== AARS (alanyl-tRNA synthetase), Homo sapiens ==

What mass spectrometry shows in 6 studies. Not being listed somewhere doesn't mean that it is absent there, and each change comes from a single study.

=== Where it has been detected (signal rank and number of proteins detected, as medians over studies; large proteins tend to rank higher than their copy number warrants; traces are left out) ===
- NALM-6 cells — rank 62 of 8100 (1 study)
- brain microvascular endothelial cells — rank 470 of 4400 (2 studies, 440 to 490)
- ReN-derived astrocytes — rank 420 of 2300 (1 study)

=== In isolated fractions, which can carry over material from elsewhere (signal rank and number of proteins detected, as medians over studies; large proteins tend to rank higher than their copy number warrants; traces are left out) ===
- HCC4018 cells, culture medium — rank 160 of 1500 (1 study)
- brain microvascular endothelial cells, extracellular vesicles — rank 300 of 2900 (1 study)
- NCI-H2081 cells, culture medium — rank 400 of 1400 (1 study)

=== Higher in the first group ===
- day 59 duct-like organoids vs day 13 pancreatic progenitors [pancreatic cells differentiated in vitro from human embryonic stem cell line HUES8]: 1.7x (n=3)

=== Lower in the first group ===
- paraquat (100 µM, 24 h) vs untreated [primary human brain microvascular endothelial cells]: 1.8x (n=3)
- 100 µM paraquat (24 h) vs untreated [primary human brain microvascular endothelial cells expanded in culture]: 2.1x (n=3)